== Macaca mulatta NHERF1 Na(+)/H(+) exchange regulatory cofactor NHE-RF1 ==

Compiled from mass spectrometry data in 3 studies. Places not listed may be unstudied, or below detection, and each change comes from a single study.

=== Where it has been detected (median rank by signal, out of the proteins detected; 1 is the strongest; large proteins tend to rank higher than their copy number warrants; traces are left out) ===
- kidney; no. 80 of 5900 (1 study)
- duodenum; no. 370 of 5900 (1 study)
- thymus; no. 690 of 6800 (1 study)
- frontal pole; no. 840 of 6000 (1 study)
- spleen; no. 890 of 6400 (1 study)
- liver; no. 790 of 4900 (1 study)
- superior temporal gyrus; no. 880 of 6000 (1 study)
- hypothalamus; no. 890 of 6100 (1 study)
- supramarginal gyrus; no. 1000 of 6200 (1 study)
- fallopian tube; no. 1000 of 6400 (1 study)
- entorhinal cortex; no. 570 of 1300 (1 study)
- hippocampus; no. 1200 of 5800 (1 study)
- stomach; no. 1400 of 6600 (1 study)
- primary visual cortex; no. 610 of 1200 (1 study)
- dorsolateral prefrontal cortex; no. 680 of 1100 (1 study)
- facial skin; no. 1200 of 3400 (1 study)
- pituitary gland; no. 1800 of 7200 (1 study)
- pancreas; no. 1900 of 5300 (1 study)
- ileocecum; no. 2100 of 5300 (1 study)
- thyroid gland; no. 2300 of 5000 (1 study)
- femoral vein; no. 2000 of 3300 (1 study)
- femoral artery; no. 2400 of 3500 (1 study)
- carotid artery; no. 3100 of 4500 (1 study)
- lung; no. 3600 of 6200 (1 study)
- cecum; no. 3800 of 6500 (1 study)
- uterus; no. 3300 of 4800 (1 study)
- skin of back; no. 3700 of 5300 (1 study)

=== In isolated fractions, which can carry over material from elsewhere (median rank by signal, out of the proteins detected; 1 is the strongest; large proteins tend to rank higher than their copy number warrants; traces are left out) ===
- prefrontal cortex, heat-stable fraction; no. 79 of 1200 (1 study)